A0A131YBS6, putative myosin alkali light chain protein, Ixodes ricinus

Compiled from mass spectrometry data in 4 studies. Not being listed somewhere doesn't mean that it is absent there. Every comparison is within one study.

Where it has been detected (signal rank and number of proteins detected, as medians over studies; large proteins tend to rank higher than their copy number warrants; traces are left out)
- midgut [no. 57 of 800 (3 studies, 42 to 84)]
- eggs [no. 40 of 210 (1 study)]

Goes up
- midgut of adult female Ixodes ricinus ticks; 5 days of feeding vs unfed: 2.7× (n=3)
- midgut of adult female Ixodes ricinus ticks; 4 days after detachment vs unfed: 3.1× (n=3)
- midgut of adult female Ixodes ricinus ticks; 6 days after detachment vs unfed: 2.9× (n=3)
- midgut of adult female Ixodes ricinus ticks; 11 days after detachment vs unfed: 3.2× (n=3)